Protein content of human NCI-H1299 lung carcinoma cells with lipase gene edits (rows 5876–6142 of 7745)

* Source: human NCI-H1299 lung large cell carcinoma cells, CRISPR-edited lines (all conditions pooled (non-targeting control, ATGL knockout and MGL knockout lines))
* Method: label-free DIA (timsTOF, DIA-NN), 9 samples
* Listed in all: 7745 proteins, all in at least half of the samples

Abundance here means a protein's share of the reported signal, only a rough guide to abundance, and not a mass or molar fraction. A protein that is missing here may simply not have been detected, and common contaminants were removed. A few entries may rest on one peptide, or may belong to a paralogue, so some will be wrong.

5876. PAXIP1 – PAX-interacting protein 1 [Q6ZW49]  11 ppm
5877. VPS13D – Intermembrane lipid transfer protein VPS13D [Q5THJ4]  11 ppm
5878. RNF149 – E3 ubiquitin-protein ligase RNF149 [Q8NC42]  11 ppm
5879. WDR41 – WD repeat-containing protein 41 [Q9HAD4]  11 ppm
5880. TADA3 – Transcriptional adapter 3 [O75528]  11 ppm
5881. SEMA4B – Semaphorin-4B [Q9NPR2]  11 ppm
5882. SS18 – Protein SSXT [Q15532]  11 ppm
5883. GIGYF1 – GRB10-interacting GYF protein 1 [O75420]  11 ppm
5884. PALD1 – Paladin [Q9ULE6]  11 ppm
5885. HFE – Hereditary hemochromatosis protein [Q30201]  11 ppm
5886. BANP – Protein BANP [Q8N9N5]  11 ppm
5887. TNFAIP8L1 – Tumor necrosis factor alpha-induced protein 8-like protein 1 [Q8WVP5]  11 ppm, detected in 8 of 9
5888. ACTR5 – Actin-related protein 5 [Q9H9F9]  11 ppm
5889. USP3 – Ubiquitin carboxyl-terminal hydrolase 3 [Q9Y6I4]  11 ppm
5890. SPTBN2 – Spectrin beta chain, non-erythrocytic 2 [O15020]  11 ppm
5891. ALG10/ALG10B – Dol-P-Glc:Glc(2)Man(9)GlcNAc(2)-PP-Dol alpha-1,2-glucosyltransferase [Q5BKT4]  11 ppm
5892. NAA40 – N-alpha-acetyltransferase 40 [Q86UY6]  11 ppm
5893. LAMC2 – Laminin subunit gamma-2 [Q13753]  11 ppm
5894. NCOA6 – Nuclear receptor coactivator 6 [Q14686]  11 ppm
5895. ITPRIP – Inositol 1,4,5-trisphosphate receptor-interacting protein [Q8IWB1]  11 ppm
5896. ZER1 – Protein zer-1 homolog [Q7Z7L7]  11 ppm
5897. ATXN1L – Ataxin-1-like [P0C7T5]  11 ppm
5898. AZI2 – 5-azacytidine-induced protein 2 [Q9H6S1]  11 ppm
5899. UST – Uronyl 2-sulfotransferase [Q9Y2C2]  11 ppm
5900. RFPL4A/RFPL4AL1 – Ret finger protein-like 4A [A6NLU0]  11 ppm, detected in 6 of 9
5901. FIGNL1 – Fidgetin-like protein 1 [Q6PIW4]  11 ppm
5902. UNK – RING finger protein unkempt homolog [Q9C0B0]  11 ppm
5903. GON4L – GON-4-like protein [Q3T8J9]  11 ppm
5904. BCAS3 – BCAS3 microtubule associated cell migration factor [Q9H6U6]  11 ppm
5905. UPRT – Uracil phosphoribosyltransferase homolog [Q96BW1]  11 ppm
5906. RCOR3 – REST corepressor 3 [Q9P2K3]  11 ppm
5907. INPP5B – Type II inositol 1,4,5-trisphosphate 5-phosphatase [P32019]  11 ppm
5908. ETS1 – Protein C-ets-1 [P14921]  11 ppm
5909. PARP14 – Protein mono-ADP-ribosyltransferase PARP14 [Q460N5]  11 ppm
5910. LRRC8C – Volume-regulated anion channel subunit LRRC8C [Q8TDW0]  11 ppm
5911. PPP3R1 – Calcineurin subunit B type 1 [P63098]  11 ppm
5912. DMXL1 – DmX-like protein 1 [Q9Y485]  11 ppm
5913. PIP4P1 – Type 1 phosphatidylinositol 4,5-bisphosphate 4-phosphatase [Q86T03]  11 ppm
5914. ZFAND3 – AN1-type zinc finger protein 3 [Q9H8U3]  11 ppm
5915. FNIP1 – Folliculin-interacting protein 1 [Q8TF40]  11 ppm
5916. WDCP – WD repeat and coiled-coil-containing protein [Q9H6R7]  11 ppm
5917. TTL – Tubulin--tyrosine ligase [Q8NG68]  11 ppm
5918. PTK7 – Inactive tyrosine-protein kinase 7 [Q13308]  11 ppm
5919. WRN – Bifunctional 3'-5' exonuclease/ATP-dependent helicase WRN [Q14191]  11 ppm
5920. TMEM35B – Transmembrane protein 35B [Q8NCS4]  11 ppm
5921. OSTM1 – Osteopetrosis-associated transmembrane protein 1 [Q86WC4]  11 ppm
5922. SERGEF – Secretion-regulating guanine nucleotide exchange factor [Q9UGK8]  11 ppm
5923. TRIM16 – Tripartite motif-containing protein 16 [O95361]  11 ppm
5924. SELENON – Selenoprotein N [Q9NZV5]  11 ppm
5925. TUFT1 – Tuftelin [Q9NNX1]  11 ppm
5926. MSL1 – Male-specific lethal 1 homolog [Q68DK7]  11 ppm
5927. ZNF696 – Zinc finger protein 696 [Q9H7X3]  11 ppm
5928. FIZ1 – Flt3-interacting zinc finger protein 1 [Q96SL8]  11 ppm
5929. PLPP6 – Polyisoprenoid diphosphate/phosphate phosphohydrolase PLPP6 [Q8IY26]  11 ppm, detected in 7 of 9
5930. IGFBP3 – Insulin-like growth factor-binding protein 3 [P17936]  11 ppm
5931. RGPD5 – RANBP2-like and GRIP domain-containing protein 5/6 [Q99666]  11 ppm
5932. ARHGAP5 – Rho GTPase-activating protein 5 [Q13017]  11 ppm
5933. SYCE1 – Synaptonemal complex central element protein 1 [Q8N0S2]  11 ppm
5934. TENT4B – Terminal nucleotidyltransferase 4B [Q8NDF8]  11 ppm
5935. AHDC1 – Transcription factor Gibbin [Q5TGY3]  11 ppm
5936. PLD1 – Phospholipase D1 [Q13393]  11 ppm
5937. ANTXR1 – Anthrax toxin receptor 1 [Q9H6X2]  11 ppm
5938. FANCL – E3 ubiquitin-protein ligase FANCL [Q9NW38]  11 ppm
5939. TSPAN15 – Tetraspanin-15 [O95858]  11 ppm
5940. DIPK2A – Divergent protein kinase domain 2A [Q8NDZ4]  11 ppm
5941. NGRN – Neugrin [Q9NPE2]  11 ppm
5942. HEATR5A – HEAT repeat-containing protein 5A [Q86XA9]  11 ppm
5943. PAPOLG – Poly(A) polymerase gamma [Q9BWT3]  11 ppm
5944. DUS2 – tRNA-dihydrouridine(20) synthase [NAD(P)+]-like [Q9NX74]  11 ppm
5945. CDCA7L – Cell division cycle-associated 7-like protein [Q96GN5]  11 ppm
5946. PUS3 – tRNA pseudouridine(38/39) synthase [Q9BZE2]  11 ppm
5947. RLF – Zinc finger protein Rlf [Q13129]  11 ppm
5948. ABL1 – Tyrosine-protein kinase ABL1 [P00519]  11 ppm
5949. SASH1 – SAM and SH3 domain-containing protein 1 [O94885]  11 ppm
5950. YIPF1 – Protein YIPF1 [Q9Y548]  11 ppm
5951. RNF187 – E3 ubiquitin-protein ligase RNF187 [Q5TA31]  11 ppm, detected in 8 of 9
5952. UBASH3A – Ubiquitin-associated and SH3 domain-containing protein A [P57075]  11 ppm, detected in 8 of 9
5953. RBM15B – Putative RNA-binding protein 15B [Q8NDT2]  11 ppm
5954. RNF216 – E3 ubiquitin-protein ligase RNF216 [Q9NWF9]  11 ppm
5955. ALG11 – GDP-Man:Man(3)GlcNAc(2)-PP-Dol alpha-1,2-mannosyltransferase [Q2TAA5]  11 ppm
5956. AMBRA1 – Activating molecule in BECN1-regulated autophagy protein 1 [Q9C0C7]  11 ppm
5957. ABCA3 – Phospholipid-transporting ATPase ABCA3 [Q99758]  11 ppm
5958. MCUB – Calcium uniporter regulatory subunit MCUb, mitochondrial [Q9NWR8]  11 ppm
5959. NR2C2 – Nuclear receptor subfamily 2 group C member 2 [P49116]  11 ppm
5960. POLB – DNA polymerase beta [P06746]  11 ppm, detected in 8 of 9
5961. SLC27A1 – Long-chain fatty acid transport protein 1 [Q6PCB7]  11 ppm
5962. HSP90AA2P – Heat shock protein HSP 90-alpha A2 [Q14568]  11 ppm
5963. KATNB1 – Katanin p80 WD40 repeat-containing subunit B1 [Q9BVA0]  11 ppm
5964. PIBF1 – Progesterone-induced-blocking factor 1 [Q8WXW3]  11 ppm
5965. MAP4K5 – Mitogen-activated protein kinase kinase kinase kinase 5 [Q9Y4K4]  11 ppm
5966. EEF1AKMT1 – EEF1A lysine methyltransferase 1 [Q8WVE0]  11 ppm, detected in 8 of 9
5967. MTMR3 – Phosphatidylinositol-3,5-bisphosphate 3-phosphatase MTMR3 [Q13615]  11 ppm
5968. MICU2 – Calcium uptake protein 2, mitochondrial [Q8IYU8]  11 ppm
5969. MCM10 – Protein MCM10 homolog [Q7L590]  11 ppm
5970. OSBPL6 – Oxysterol-binding protein-related protein 6 [Q9BZF3]  11 ppm
5971. AHCYL2 – Adenosylhomocysteinase 3 [Q96HN2]  11 ppm
5972. DTX3L – E3 ubiquitin-protein ligase DTX3L [Q8TDB6]  11 ppm
5973. MAPDA – N6-Methyl-AMP deaminase [Q6DHV7]  11 ppm
5974. RAB39A – Ras-related protein Rab-39A [Q14964]  11 ppm
5975. NUDT14 – Uridine diphosphate glucose pyrophosphatase NUDT14 [O95848]  11 ppm
5976. CCDC85B – Coiled-coil domain-containing protein 85B [Q15834]  11 ppm
5977. ZHX3 – Zinc fingers and homeoboxes protein 3 [Q9H4I2]  11 ppm
5978. FUT8 – Alpha-(1,6)-fucosyltransferase [Q9BYC5]  11 ppm
5979. EXT2 – Exostosin-2 [Q93063]  11 ppm
5980. TM4SF18 – Transmembrane 4 L6 family member 18 [Q96CE8]  11 ppm
5981. YPEL5 – Protein yippee-like 5 [P62699]  11 ppm
5982. GSE1 – Genetic suppressor element 1 [Q14687]  11 ppm
5983. TMEM102 – Transmembrane protein 102 [Q8N9M5]  11 ppm
5984. GTF2H3 – General transcription factor IIH subunit 3 [Q13889]  11 ppm
5985. MGAT4B – Alpha-1,3-mannosyl-glycoprotein 4-beta-N-acetylglucosaminyltransferase B [Q9UQ53]  11 ppm, detected in 7 of 9
5986. CCDC28A – Coiled-coil domain-containing protein 28A [Q8IWP9]  11 ppm
5987. MRPL57 – Large ribosomal subunit protein mL63 [Q9BQC6]  11 ppm
5988. DENND6A – Protein DENND6A [Q8IWF6]  11 ppm
5989. SKI – Ski oncogene [P12755]  11 ppm
5990. DHRS1 – Dehydrogenase/reductase SDR family member 1 [Q96LJ7]  11 ppm
5991. KHNYN – Protein KHNYN [O15037]  11 ppm
5992. SPECC1 – Cytospin-B [Q5M775]  11 ppm
5993. KLHDC2 – Kelch domain-containing protein 2 [Q9Y2U9]  11 ppm
5994. LDLRAP1 – Low density lipoprotein receptor adapter protein 1 [Q5SW96]  11 ppm
5995. RC3H1 – Roquin-1 [Q5TC82]  11 ppm
5996. SECISBP2L – Selenocysteine insertion sequence-binding protein 2-like [Q93073]  11 ppm
5997. ARHGEF26 – Rho guanine nucleotide exchange factor 26 [Q96DR7]  11 ppm
5998. RMI2 – RecQ-mediated genome instability protein 2 [Q96E14]  11 ppm
5999. ASXL1 – Polycomb group protein ASXL1 [Q8IXJ9]  11 ppm
6000. ENKD1 – Enkurin domain-containing protein 1 [Q9H0I2]  11 ppm, detected in 8 of 9
6001. RBMXL1 – RNA binding motif protein, X-linked-like-1 [Q96E39]  11 ppm
6002. INO80 – Chromatin-remodeling ATPase INO80 [Q9ULG1]  11 ppm
6003. WWC2 – Protein WWC2 [Q6AWC2]  11 ppm
6004. KLHL5 – Kelch-like protein 5 [Q96PQ7]  11 ppm
6005. FBXL15 – F-box/LRR-repeat protein 15 [Q9H469]  11 ppm
6006. TSR3 – 18S rRNA aminocarboxypropyltransferase [Q9UJK0]  11 ppm
6007. KYAT1 – Kynurenine--oxoglutarate transaminase 1 [Q16773]  11 ppm
6008. SYS1 – Protein SYS1 homolog [Q8N2H4]  11 ppm, detected in 8 of 9
6009. SMIM13 – Small integral membrane protein 13 [P0DJ93]  11 ppm
6010. TUBE1 – Tubulin epsilon chain [Q9UJT0]  11 ppm
6011. UBE2J2 – Ubiquitin-conjugating enzyme E2 J2 [Q8N2K1]  11 ppm
6012. CCND3 – G1/S-specific cyclin-D3 [P30281]  11 ppm
6013. ZFYVE26 – Zinc finger FYVE domain-containing protein 26 [Q68DK2]  11 ppm
6014. PXDN – Peroxidasin homolog [Q92626]  11 ppm
6015. DCP2 – m7GpppN-mRNA hydrolase [Q8IU60]  11 ppm
6016. TAF10 – Transcription initiation factor TFIID subunit 10 [Q12962]  11 ppm
6017. ZDHHC18 – Palmitoyltransferase ZDHHC18 [Q9NUE0]  11 ppm
6018. PACC1 – Proton-activated chloride channel [Q9H813]  11 ppm
6019. MTHFSD – Methenyltetrahydrofolate synthase domain-containing protein [Q2M296]  11 ppm
6020. PRKCD – Protein kinase C delta type [Q05655]  11 ppm
6021. AMN1 – Protein AMN1 homolog [Q8IY45]  11 ppm
6022. USP40 – Ubiquitin carboxyl-terminal hydrolase 40 [Q9NVE5]  10 ppm
6023. UBR3 – E3 ubiquitin-protein ligase UBR3 [Q6ZT12]  10 ppm
6024. LMTK2 – Serine/threonine-protein kinase LMTK2 [Q8IWU2]  10 ppm
6025. MARF1 – Meiosis regulator and mRNA stability factor 1 [Q9Y4F3]  10 ppm
6026. SMIM8 – Small integral membrane protein 8 [Q96KF7]  10 ppm
6027. SFT2D2 – Vesicle transport protein SFT2B [O95562]  10 ppm
6028. NDEL1 – Nuclear distribution protein nudE-like 1 [Q9GZM8]  10 ppm
6029. TANC2 – Protein TANC2 [Q9HCD6]  10 ppm
6030. BLTP3A – Bridge-like lipid transfer protein family member 3A [Q6BDS2]  10 ppm
6031. CDK2AP1 – Cyclin-dependent kinase 2-associated protein 1 [O14519]  10 ppm
6032. SCAP – Sterol regulatory element-binding protein cleavage-activating protein [Q12770]  10 ppm
6033. ING3 – Inhibitor of growth protein 3 [Q9NXR8]  10 ppm
6034. CALCOCO1 – Calcium-binding and coiled-coil domain-containing protein 1 [Q9P1Z2]  10 ppm
6035. NBDY – Negative regulator of P-body association [A0A0U1RRE5]  10 ppm, detected in 7 of 9
6036. IMMP2L – Mitochondrial inner membrane protease subunit 2 [Q96T52]  10 ppm, detected in 8 of 9
6037. DNAJB2 – DnaJ homolog subfamily B member 2 [P25686]  10 ppm
6038. BMI1 – Polycomb complex protein BMI-1 [P35226]  10 ppm
6039. RDH10 – Retinol dehydrogenase 10 [Q8IZV5]  10 ppm
6040. NANP – N-acylneuraminate-9-phosphatase [Q8TBE9]  10 ppm
6041. ZCCHC2 – Zinc finger CCHC domain-containing protein 2 [Q9C0B9]  10 ppm, detected in 8 of 9
6042. RBM41 – RNA-binding protein 41 [Q96IZ5]  10 ppm
6043. IQSEC2 – IQ motif and SEC7 domain-containing protein 2 [Q5JU85]  10 ppm
6044. MRPL30 – Large ribosomal subunit protein uL30m [Q8TCC3]  10 ppm
6045. FAT1 – Protocadherin Fat 1 [Q14517]  10 ppm
6046. PIP4P2 – Type 2 phosphatidylinositol 4,5-bisphosphate 4-phosphatase [Q8N4L2]  10 ppm
6047. ZMYM1 – Zinc finger MYM-type protein 1 [Q5SVZ6]  10 ppm
6048. ADNP – Activity-dependent neuroprotector homeobox protein [Q9H2P0]  10 ppm
6049. TST – Thiosulfate sulfurtransferase [Q16762]  10 ppm
6050. HMGN5 – High mobility group nucleosome-binding domain-containing protein 5 [P82970]  10 ppm
6051. PEX16 – Peroxisomal membrane protein PEX16 [Q9Y5Y5]  10 ppm
6052. NFX1 – Transcriptional repressor NF-X1 [Q12986]  10 ppm
6053. ICA1 – Islet cell autoantigen 1 [Q05084]  10 ppm
6054. SLC41A3 – Solute carrier family 41 member 3 [Q96GZ6]  10 ppm
6055. RAPGEF1 – Rap guanine nucleotide exchange factor 1 [Q13905]  10 ppm
6056. SUGCT – Succinyl-CoA:glutarate CoA-transferase [Q9HAC7]  10 ppm
6057. FRMD4A – FERM domain-containing protein 4A [Q9P2Q2]  10 ppm
6058. GEN1 – Flap endonuclease GEN homolog 1 [Q17RS7]  10 ppm
6059. BCR – Breakpoint cluster region protein [P11274]  10 ppm
6060. P3H2 – Prolyl 3-hydroxylase 2 [Q8IVL5]  10 ppm
6061. TRAPPC10 – Trafficking protein particle complex subunit 10 [P48553]  10 ppm
6062. INIP – SOSS complex subunit C [Q9NRY2]  10 ppm
6063. E2F3 – Transcription factor E2F3 [O00716]  10 ppm
6064. PIK3CB – Phosphatidylinositol 4,5-bisphosphate 3-kinase catalytic subunit beta isoform [P42338]  10 ppm
6065. ZNF217 – Zinc finger protein 217 [O75362]  10 ppm
6066. TAF4 – Transcription initiation factor TFIID subunit 4 [O00268]  10 ppm
6067. TSPAN9 – Tetraspanin-9 [O75954]  10 ppm
6068. MOXD1 – DBH-like monooxygenase protein 1 [Q6UVY6]  10 ppm
6069. TMPPE – Transmembrane protein with metallophosphoesterase domain [Q6ZT21]  10 ppm
6070. EIF5A2 – Eukaryotic translation initiation factor 5A-2 [Q9GZV4]  10 ppm
6071. RFXAP – Regulatory factor X-associated protein [O00287]  10 ppm
6072. RASSF8 – Ras association domain-containing protein 8 [Q8NHQ8]  10 ppm
6073. ITM2B – Integral membrane protein 2B [Q9Y287]  10 ppm
6074. STX3 – Syntaxin-3 [Q13277]  10 ppm
6075. DERL2 – Derlin-2 [Q9GZP9]  10 ppm, detected in 7 of 9
6076. ARHGDIB – Rho GDP-dissociation inhibitor 2 [P52566]  10 ppm
6077. PAM – Peptidyl-glycine alpha-amidating monooxygenase [P19021]  10 ppm
6078. REXO1 – RNA exonuclease 1 homolog [Q8N1G1]  10 ppm
6079. DOP1B – Protein DOP1B [Q9Y3R5]  10 ppm
6080. PDK1 – [Pyruvate dehydrogenase (acetyl-transferring)] kinase isozyme 1, mitochondrial [Q15118]  10 ppm
6081. TCF20 – Transcription factor 20 [Q9UGU0]  10 ppm
6082. RDH16 – Retinol dehydrogenase 16 [O75452]  10 ppm, detected in 5 of 9
6083. COBLL1 – Cordon-bleu protein-like 1 [Q53SF7]  10 ppm
6084. USP33 – Ubiquitin carboxyl-terminal hydrolase 33 [Q8TEY7]  10 ppm
6085. N4BP2 – NEDD4-binding protein 2 [Q86UW6]  10 ppm
6086. CLCN5 – H(+)/Cl(-) exchange transporter 5 [P51795]  10 ppm
6087. R3HDM2 – R3H domain-containing protein 2 [Q9Y2K5]  10 ppm
6088. ZNF800 – Zinc finger protein 800 [Q2TB10]  10 ppm
6089. TLCD4 – TLC domain-containing protein 4 [Q96MV1]  10 ppm
6090. SP140L – Nuclear body protein SP140-like protein [Q9H930]  10 ppm
6091. GLTP – Glycolipid transfer protein [Q9NZD2]  10 ppm
6092. NKIRAS2 – NF-kappa-B inhibitor-interacting Ras-like protein 2 [Q9NYR9]  10 ppm
6093. MRNIP – MRN complex-interacting protein [Q6NTE8]  10 ppm
6094. TAF1 – Transcription initiation factor TFIID subunit 1 [P21675]  10 ppm
6095. PIP4K2B – Phosphatidylinositol 5-phosphate 4-kinase type-2 beta [P78356]  10 ppm
6096. CORO1A – Coronin-1A [P31146]  10 ppm
6097. CD99L2 – CD99 antigen-like protein 2 [Q8TCZ2]  10 ppm
6098. RFLNB – Refilin-B [Q8N5W9]  10 ppm
6099. RANBP17 – Ran-binding protein 17 [Q9H2T7]  10 ppm
6100. MTM1 – Myotubularin [Q13496]  10 ppm
6101. SRC – Proto-oncogene tyrosine-protein kinase Src [P12931]  10 ppm
6102. PARS2 – Probable proline--tRNA ligase, mitochondrial [Q7L3T8]  10 ppm
6103. LZTR1 – Leucine-zipper-like transcriptional regulator 1 [Q8N653]  10 ppm
6104. DGCR8 – Microprocessor complex subunit DGCR8 [Q8WYQ5]  10 ppm
6105. MCM8 – DNA helicase MCM8 [Q9UJA3]  10 ppm
6106. RAB22A – Ras-related protein Rab-22A [Q9UL26]  10 ppm
6107. SAP30 – Histone deacetylase complex subunit SAP30 [O75446]  10 ppm
6108. NTAN1 – Protein N-terminal asparagine amidohydrolase [Q96AB6]  10 ppm
6109. IPP – Actin-binding protein IPP [Q9Y573]  10 ppm
6110. LRR1 – Leucine-rich repeat protein 1 [Q96L50]  10 ppm
6111. ADAM15 – Disintegrin and metalloproteinase domain-containing protein 15 [Q13444]  10 ppm
6112. SFR1 – Swi5-dependent recombination DNA repair protein 1 homolog [Q86XK3]  10 ppm
6113. ZFAND6 – AN1-type zinc finger protein 6 [Q6FIF0]  10 ppm
6114. ITFG2 – KICSTOR complex protein ITFG2 [Q969R8]  10 ppm
6115. KCTD10 – BTB/POZ domain-containing adapter for CUL3-mediated RhoA degradation protein 3 [Q9H3F6]  10 ppm
6116. TBC1D8B – TBC1 domain family member 8B [Q0IIM8]  10 ppm
6117. SETMAR – Histone-lysine N-methyltransferase SETMAR [Q53H47]  10 ppm
6118. UQCR11 – Cytochrome b-c1 complex subunit 10 [O14957]  10 ppm
6119. TRMT10A – tRNA methyltransferase 10 homolog A [Q8TBZ6]  10 ppm
6120. MIB1 – E3 ubiquitin-protein ligase MIB1 [Q86YT6]  10 ppm
6121. CCNYL1 – Cyclin-Y-like protein 1 [Q8N7R7]  10 ppm
6122. PAFAH2 – Platelet-activating factor acetylhydrolase 2, cytoplasmic [Q99487]  10 ppm
6123. R3HDM4 – R3H domain-containing protein 4 [Q96D70]  10 ppm, detected in 6 of 9
6124. CAPN15 – Calpain-15 [O75808]  10 ppm
6125. TRIM5 – Tripartite motif-containing protein 5 [Q9C035]  10 ppm
6126. SDE2 – Splicing regulator SDE2 [Q6IQ49]  10 ppm
6127. FBXO21 – F-box only protein 21 [O94952]  10 ppm
6128. DDX11L8/DDX12P – Putative ATP-dependent DNA helicase DDX11-like protein 8 [A8MPP1]  10 ppm, detected in 6 of 9
6129. SCNM1 – Sodium channel modifier 1 [Q9BWG6]  10 ppm
6130. ACBD7 – Acyl-CoA-binding domain-containing protein 7 [Q8N6N7]  9.9 ppm
6131. CDK10 – Cyclin-dependent kinase 10 [Q15131]  9.9 ppm, detected in 8 of 9
6132. PPCDC – Phosphopantothenoylcysteine decarboxylase [Q96CD2]  9.9 ppm
6133. EMSY – BRCA2-interacting transcriptional repressor EMSY [Q7Z589]  9.9 ppm
6134. BRD1 – Bromodomain-containing protein 1 [O95696]  9.9 ppm
6135. HOXB9 – Homeobox protein Hox-B9 [P17482]  9.9 ppm
6136. CPLX1 – Complexin-1 [O14810]  9.9 ppm, detected in 8 of 9
6137. HYI – Putative hydroxypyruvate isomerase [Q5T013]  9.9 ppm
6138. MRS2 – Magnesium transporter MRS2 homolog, mitochondrial [Q9HD23]  9.9 ppm
6139. CYBC1 – Cytochrome b-245 chaperone 1 [Q9BQA9]  9.9 ppm, detected in 5 of 9
6140. BRD7 – Bromodomain-containing protein 7 [Q9NPI1]  9.9 ppm
6141. AP4E1 – AP-4 complex subunit epsilon-1 [Q9UPM8]  9.9 ppm
6142. RABL2A/RABL2B – Rab-like protein 2A [Q9UBK7]  9.9 ppm